Oryza sativa rpl23-A Large ribosomal subunit protein uL23cz/uL23cy

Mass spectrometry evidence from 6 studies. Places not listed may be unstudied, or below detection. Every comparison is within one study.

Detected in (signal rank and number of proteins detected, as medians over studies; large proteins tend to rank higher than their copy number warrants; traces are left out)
- seedling  rank 1100 of 4200 (1 study)
- shoot  rank 2300 of 4300 (1 study)
- leaf  rank 3500 of 7700 (4 studies, 2300 to 5400)
- shoot (Oryza sativa with Rhizoctonia solani)  rank 2700 of 4300 (1 study)